# Felis catus CD44 – CD44 antigen

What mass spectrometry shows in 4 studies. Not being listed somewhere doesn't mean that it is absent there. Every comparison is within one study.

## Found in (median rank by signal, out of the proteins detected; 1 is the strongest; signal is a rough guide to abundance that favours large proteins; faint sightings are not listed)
- urine [#51 of 200 (1 study)]
- blood serum [#270 of 1600 (1 study)]
- renal cortex [#1200 of 2600 (1 study)]
- connective tissue [#1200 of 1800 (1 study)]
- renal medulla [#1500 of 2400 (1 study)]